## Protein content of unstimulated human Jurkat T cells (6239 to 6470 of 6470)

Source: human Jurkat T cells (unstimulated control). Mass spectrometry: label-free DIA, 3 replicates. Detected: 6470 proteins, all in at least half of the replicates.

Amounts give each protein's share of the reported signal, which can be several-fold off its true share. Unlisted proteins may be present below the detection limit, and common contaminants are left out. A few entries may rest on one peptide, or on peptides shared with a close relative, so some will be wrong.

LRRC58 [Q96CX6]: 2.2 ppm, found in 2 of 3; MAP2K5 [Q13163]: 2.2 ppm; HSPB2 [Q16082]: 2.1 ppm; CCDC82 [Q8N4S0]: 2.1 ppm; SIPA1L2 [Q9P2F8]: 2.1 ppm; ZBTB8OS [Q8IWT0]: 2.1 ppm, found in 2 of 3; ZNF460 [Q14592]: 2.1 ppm; LMBR1 [Q8WVP7]: 2.1 ppm; INO80 [Q9ULG1]: 2.1 ppm; ZMYM1 [Q5SVZ6]: 2.1 ppm; SNRPC [P09234]: 2.1 ppm, found in 2 of 3; MTO1 [Q9Y2Z2]: 2.1 ppm; STK33 [Q9BYT3]: 2.1 ppm; FRMD8 [Q9BZ67]: 2.1 ppm, found in 2 of 3; MEX3B [Q6ZN04]: 2.1 ppm.
MTG1 [Q9BT17]: 2.1 ppm, found in 2 of 3; NECAB3 [Q96P71]: 2.1 ppm; ZMAT5 [Q9UDW3]: 2 ppm; LEPROTL1 [O95214]: 2 ppm, found in 2 of 3; ZBTB10 [Q96DT7]: 2 ppm; ZFP2 [Q6ZN57]: 2 ppm; HHIP [Q96QV1]: 2 ppm; SLC35F2 [Q8IXU6]: 2 ppm, found in 2 of 3; VPS37A [Q8NEZ2]: 2 ppm; ZNF512B [Q96KM6]: 2 ppm, found in 2 of 3; RPL22L1 [Q6P5R6]: 2 ppm, found in 2 of 3; TPRG1L [Q5T0D9]: 2 ppm, found in 2 of 3; FCGRT [P55899]: 2 ppm; CDK19 [Q9BWU1]: 2 ppm; ARL13B [Q3SXY8]: 2 ppm.
ARG2 [P78540]: 2 ppm, found in 2 of 3; SLC1A3 [P43003]: 1.9 ppm, found in 2 of 3; ZBTB17 [Q13105]: 1.9 ppm; DOLPP1 [Q86YN1]: 1.9 ppm; ZSCAN25 [Q6NSZ9]: 1.9 ppm; TTC14 [Q96N46]: 1.9 ppm; FBLN2 [P98095]: 1.9 ppm; RHBDD1 [Q8TEB9]: 1.9 ppm, found in 2 of 3; RNF10 [Q8N5U6]: 1.9 ppm; RNF34 [Q969K3]: 1.9 ppm; ASL [P04424]: 1.9 ppm; ARL14EP [Q8N8R7]: 1.9 ppm; MT-ND5 [P03915]: 1.9 ppm; SPICE1 [Q8N0Z3]: 1.9 ppm; CSGALNACT2 [Q8N6G5]: 1.9 ppm.
RNF121 [Q9H920]: 1.9 ppm, found in 2 of 3; LEPROT [O15243]: 1.9 ppm; ELK1 [P19419]: 1.8 ppm, found in 2 of 3; TMLHE [Q9NVH6]: 1.8 ppm, found in 2 of 3; SARM1 [Q6SZW1]: 1.8 ppm; CKAP2L [Q8IYA6]: 1.8 ppm; B3GNT2 [Q9NY97]: 1.8 ppm; HDDC3 [Q8N4P3]: 1.8 ppm, found in 2 of 3; FOXP1 [Q9H334]: 1.8 ppm; GON4L [Q3T8J9]: 1.8 ppm; PWWP2A [Q96N64]: 1.8 ppm; GPBP1 [Q86WP2]: 1.8 ppm; SP4 [Q02446]: 1.8 ppm; TASP1 [Q9H6P5]: 1.8 ppm; ANKRD39 [Q53RE8]: 1.8 ppm, found in 2 of 3.
CCNT2 [O60583]: 1.8 ppm; SLC20A2 [Q08357]: 1.8 ppm, found in 2 of 3; TEX2 [Q8IWB9]: 1.7 ppm; GLDC [P23378]: 1.7 ppm, found in 2 of 3; JAK3 [P52333]: 1.7 ppm; PKNOX1 [P55347]: 1.7 ppm, found in 2 of 3; OXLD1 [Q5BKU9]: 1.7 ppm; SNRNP35 [Q16560]: 1.7 ppm, found in 2 of 3; TBRG1 [Q3YBR2]: 1.7 ppm, found in 2 of 3; USP37 [Q86T82]: 1.7 ppm; MT-CO1 [P00395]: 1.7 ppm, found in 2 of 3; STYX [Q8WUJ0]: 1.7 ppm, found in 2 of 3; MSL3 [Q8N5Y2]: 1.7 ppm; MMADHC [Q9H3L0]: 1.7 ppm, found in 2 of 3; RAB12 [Q6IQ22]: 1.7 ppm, found in 2 of 3.
COQ10A/COQ10B [Q96MF6]: 1.7 ppm; CDC42SE1 [Q9NRR8]: 1.7 ppm, found in 2 of 3; SP2 [Q02086]: 1.7 ppm, found in 2 of 3; ACTMAP [Q5BKX5]: 1.7 ppm, found in 2 of 3; NKIRAS1 [Q9NYS0]: 1.7 ppm; AMN1 [Q8IY45]: 1.7 ppm; PTOV1 [Q86YD1]: 1.7 ppm, found in 2 of 3; NFATC1/NFATC3/NFATC2 [O95644]: 1.6 ppm; SIL1 [Q9H173]: 1.6 ppm; EPC2 [Q52LR7]: 1.6 ppm, found in 2 of 3; FAM111B [Q6SJ93]: 1.6 ppm, found in 2 of 3; DLG3 [Q92796]: 1.6 ppm, found in 2 of 3; SHISA2 [Q6UWI4]: 1.6 ppm; TTC13 [Q8NBP0]: 1.6 ppm, found in 2 of 3; SLC39A9 [Q9NUM3]: 1.6 ppm.
SLC7A6 [Q92536]: 1.6 ppm; STON2 [Q8WXE9]: 1.5 ppm; ERCC8 [Q13216]: 1.5 ppm, found in 2 of 3; TICRR [Q7Z2Z1]: 1.5 ppm; PANX1 [Q96RD7]: 1.5 ppm, found in 2 of 3; TRMT10A [Q8TBZ6]: 1.5 ppm, found in 2 of 3; BTBD9 [Q96Q07]: 1.5 ppm, found in 2 of 3; RINL [Q6ZS11]: 1.5 ppm; BRCA2 [P51587]: 1.5 ppm; PCGF5 [Q86SE9]: 1.5 ppm; DTNB [O60941]: 1.5 ppm; PBX2 [P40425]: 1.5 ppm; OTUB2 [Q96DC9]: 1.5 ppm; ATRIP [Q8WXE1]: 1.5 ppm; ZNF250/ZNF3/ZNF121/… [P15622]: 1.5 ppm, found in 2 of 3.
PIGO [Q8TEQ8]: 1.5 ppm, found in 2 of 3; FBXO5 [Q9UKT4]: 1.5 ppm; PRR14L [Q5THK1]: 1.4 ppm; BCDIN3D [Q7Z5W3]: 1.4 ppm; KXD1 [Q9BQD3]: 1.4 ppm, found in 2 of 3; DDX3Y [O15523]: 1.4 ppm; CENPO [Q9BU64]: 1.4 ppm, found in 2 of 3; PVR [P15151]: 1.4 ppm; TNFRSF8 [P28908]: 1.4 ppm; MTHFR [P42898]: 1.4 ppm; RNF150 [Q9ULK6]: 1.4 ppm; ZNF644 [Q9H582]: 1.4 ppm, found in 2 of 3; IFIH1 [Q9BYX4]: 1.4 ppm; ZNF654 [Q8IZM8]: 1.4 ppm, found in 2 of 3; SRGAP3 [O43295]: 1.4 ppm.
HERPUD1 [Q15011]: 1.4 ppm; CENPL [Q8N0S6]: 1.3 ppm; AKIRIN2 [Q53H80]: 1.3 ppm, found in 2 of 3; CASP9 [P55211]: 1.3 ppm; FBXO33 [Q7Z6M2]: 1.3 ppm, found in 2 of 3; UCK1 [Q9HA47]: 1.3 ppm; ZNHIT1 [O43257]: 1.3 ppm; NUDT7 [P0C024]: 1.3 ppm, found in 2 of 3; HLCS [P50747]: 1.3 ppm; C22orf39 [Q6P5X5]: 1.3 ppm; RPS10P5 [Q9NQ39]: 1.3 ppm; ZNF32 [P17041]: 1.3 ppm; DVL1P1 [P54792]: 1.3 ppm, found in 2 of 3; RNF115 [Q9Y4L5]: 1.3 ppm; FCSK [Q8N0W3]: 1.3 ppm.
SDCCAG8 [Q86SQ7]: 1.3 ppm; DDX12P/DDX11 [Q92771]: 1.3 ppm; ZNF696 [Q9H7X3]: 1.2 ppm; RAD9A [Q99638]: 1.2 ppm; LRRC8C [Q8TDW0]: 1.2 ppm; AKT1S1 [Q96B36]: 1.2 ppm; HPS4 [Q9NQG7]: 1.2 ppm; SH2B1 [Q9NRF2]: 1.2 ppm; CNNM4 [Q6P4Q7]: 1.2 ppm; LRR1 [Q96L50]: 1.2 ppm; HPS6 [Q86YV9]: 1.2 ppm, found in 2 of 3; NCOA7 [Q8NI08]: 1.2 ppm; PTPRN2 [Q92932]: 1.2 ppm; PIK3C2A [O00443]: 1.2 ppm; APOBEC3C [Q9NRW3]: 1.2 ppm.
ZFP1 [Q6P2D0]: 1.2 ppm; KCNA3 [P22001]: 1.2 ppm, found in 2 of 3; ANKRD11 [Q6UB99]: 1.2 ppm; CEBPG [P53567]: 1.2 ppm, found in 2 of 3; AFAP1 [Q8N556]: 1.2 ppm; TNRC6A [Q8NDV7]: 1.2 ppm; ZNHIT3 [Q15649]: 1.1 ppm; MARCHF7 [Q9H992]: 1.1 ppm; HEXIM2 [Q96MH2]: 1.1 ppm; SMURF2 [Q9HAU4]: 1.1 ppm; NOTCH2 [Q04721]: 1.1 ppm; OTUD7B [Q6GQQ9]: 1.1 ppm; ZYG11B [Q9C0D3]: 1.1 ppm; CENPN [Q96H22]: 1.1 ppm; DEPDC1B [Q8WUY9]: 1.1 ppm, found in 2 of 3.
COQ8B [Q96D53]: 1.1 ppm; TAB2 [Q9NYJ8]: 1.1 ppm; ADAM17 [P78536]: 1.1 ppm; BACH2 [Q9BYV9]: 1.1 ppm, found in 2 of 3; PRAG1 [Q86YV5]: 1.1 ppm, found in 2 of 3; ORC1 [Q13415]: 1.1 ppm, found in 2 of 3; C18orf21 [Q32NC0]: 1 ppm; FAM221A [A4D161]: 1 ppm; TTC7A [Q9ULT0]: 1 ppm, found in 2 of 3; UBAC1 [Q9BSL1]: 1 ppm, found in 2 of 3; ZNF329 [Q86UD4]: 1 ppm; RBL2 [Q08999]: 0.99 ppm, found in 2 of 3; KDM4C [Q9H3R0]: 0.97 ppm; DNAJB5 [O75953]: 0.97 ppm; ATF7 [P17544]: 0.94 ppm, found in 2 of 3.
TMEM120B [A0PK00]: 0.92 ppm, found in 2 of 3; HACE1 [Q8IYU2]: 0.92 ppm, found in 2 of 3; NAIF1 [Q69YI7]: 0.9 ppm; RLF [Q13129]: 0.88 ppm; CACNB3 [P54284]: 0.88 ppm; SLC12A4 [Q9UP95]: 0.87 ppm; QSOX1 [O00391]: 0.85 ppm; NME2 [P22392]: 0.82 ppm; PARP4 [Q9UKK3]: 0.81 ppm; CPAP [Q9HC77]: 0.79 ppm; PPIP5K1 [Q6PFW1]: 0.76 ppm; MARCKS [P29966]: 0.76 ppm; PDE3B [Q13370]: 0.76 ppm; PCGF3 [Q3KNV8]: 0.76 ppm; TLCD3A [Q8TBR7]: 0.75 ppm, found in 2 of 3.
GBP5 [Q96PP8]: 0.74 ppm; ZC2HC1A [Q96GY0]: 0.74 ppm; SAMD4B [Q5PRF9]: 0.73 ppm, found in 2 of 3; DNAL4 [O96015]: 0.71 ppm, found in 2 of 3; ZNF264/ZNF805 [O43296]: 0.7 ppm; FCHO2 [Q0JRZ9]: 0.69 ppm; SLC39A7 [Q92504]: 0.65 ppm; THBS1 [P07996]: 0.64 ppm; VCF1 [Q969W3]: 0.63 ppm; CLIP2 [Q9UDT6]: 0.62 ppm; TWSG1 [Q9GZX9]: 0.6 ppm; MFSD6 [Q6ZSS7]: 0.6 ppm, found in 2 of 3; TUB [P50607]: 0.6 ppm, found in 2 of 3; ZNF66 [Q6ZN08]: 0.56 ppm, found in 2 of 3; EEF2KMT [Q96G04]: 0.55 ppm, found in 2 of 3.
XXYLT1 [Q8NBI6]: 0.54 ppm, found in 2 of 3; RETREG2 [Q8NC44]: 0.52 ppm; CDK10 [Q15131]: 0.52 ppm, found in 2 of 3; PKIA [P61925]: 0.5 ppm; FBXO9 [Q9UK97]: 0.49 ppm; ORM1 [P02763]: 0.46 ppm, found in 2 of 3; COL1A1 [P02452]: 0.45 ppm, found in 2 of 3; SLC38A9 [Q8NBW4]: 0.43 ppm; ZNF229 [Q9UJW7]: 0.42 ppm, found in 2 of 3; MTRF1L [Q9UGC7]: 0.4 ppm, found in 2 of 3; AFF3 [P51826]: 0.4 ppm, found in 2 of 3; AIG1 [Q9NVV5]: 0.39 ppm; GPR108 [Q9NPR9]: 0.38 ppm, found in 2 of 3; SMYD2 [Q9NRG4]: 0.33 ppm, found in 2 of 3; SFR1 [Q86XK3]: 0.33 ppm, found in 2 of 3.
MTERF4 [Q7Z6M4]: 0.31 ppm; ADNP2 [Q6IQ32]: 0.3 ppm, found in 2 of 3; YAE1 [Q9NRH1]: 0.28 ppm, found in 2 of 3; CSRNP2 [Q9H175]: 0.26 ppm, found in 2 of 3; PKN2 [Q16513]: 0.21 ppm, found in 2 of 3; NUDT18 [Q6ZVK8]: 0.18 ppm, found in 2 of 3; DEAF1 [O75398]: 0.14 ppm, found in 2 of 3.